# Ribosomal protein L37 (PF3D7_0706400), Plasmodium falciparum

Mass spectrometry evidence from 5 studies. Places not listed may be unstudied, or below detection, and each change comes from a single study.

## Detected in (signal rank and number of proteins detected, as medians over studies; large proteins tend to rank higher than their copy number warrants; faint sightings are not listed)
asexual blood stage (Plasmodium falciparum with Homo sapiens): rank 950 of 5900 (1 study)
gametocytes: rank 1100 of 4300 (1 study)
cultured cells: rank 1100 of 3800 (2 studies, 710 to 1600)

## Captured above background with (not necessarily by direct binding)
PF3D7_1451200-GFP pull-down vs control beads — GFP-trap pull-downs from nuclear extract of mixed-stage asexual Plasmodium falciparum 3D7 parasites — 2.1× (n=4)
PfAP2-P-3HA pull-down vs control pull-down — anti-HA immunoprecipitates from Plasmodium falciparum DiCre clone II3 parasites in human erythrocytes at 16 h post-invasion — 4.7× (n=3)